Bacillus subtilis Uncharacterized protein YdcI (ydcI) [O31489]

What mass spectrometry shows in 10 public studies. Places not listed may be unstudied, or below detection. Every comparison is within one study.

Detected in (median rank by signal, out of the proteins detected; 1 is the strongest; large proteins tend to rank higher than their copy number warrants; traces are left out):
  spores and germinating cells  no. 400 of 1500 (1 study)
  spores  no. 440 of 1300 (1 study)
  cultured cells  no. 580 of 1700 (6 studies, 260 to 910)
  pellicle biofilm  no. 710 of 2500 (1 study)

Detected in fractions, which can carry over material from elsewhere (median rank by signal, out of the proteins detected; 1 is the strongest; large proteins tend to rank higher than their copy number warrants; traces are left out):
  cultured cells, soluble fraction  no. 420 of 1700 (1 study)

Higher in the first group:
  subtilin-induced IsaA production (2 h) vs non-induced — crude membrane fraction of Bacillus subtilis 168 carrying pRAG3::isaA grown in LB medium — quantified only in IsaA induced (n=3)
  3% ethanol (60 min) vs untreated — Bacillus subtilis PY79 wild-type cells — 3.3x (n=3)
  3% ethanol (60 min) vs untreated, in stressosome deletion strain — Bacillus subtilis PY79 cells with clean deletion of rsbRA-rsbS and all other stressosome components — 4x (n=3)
  3% ethanol (60 min) vs untreated, in rsbRA/rsbS stop-codon strain — Bacillus subtilis PY79 cells with stop codons in rsbRA and rsbS and deletion of other stressosome components — 2.5x (n=3)